# TG 16:0_18:2_18:4

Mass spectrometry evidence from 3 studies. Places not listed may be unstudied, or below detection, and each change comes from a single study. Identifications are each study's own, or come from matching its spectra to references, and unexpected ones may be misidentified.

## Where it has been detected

blood plasma (Homo sapiens) [1 study]
kidney (Mus musculus) [1 study]
liver (Mus musculus) [1 study]